CL 40:8_40:8

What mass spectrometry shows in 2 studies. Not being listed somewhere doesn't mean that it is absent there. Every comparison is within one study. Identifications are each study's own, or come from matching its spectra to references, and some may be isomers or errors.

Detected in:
  kidney (Mus musculus)  1 study
  skeletal muscle (Mus musculus)  1 study

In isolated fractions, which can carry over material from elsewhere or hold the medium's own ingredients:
  heart, mitochondria (Mus musculus)  1 study

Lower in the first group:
  Fads2 knockout vs wild type [kidney of 8-10 week old male C57BL/6J mice]: 2× (n=3)
  Fads2 knockout vs wild type [skeletal muscle of 8-10 week old male C57BL/6J mice]: 8.4× (n=3)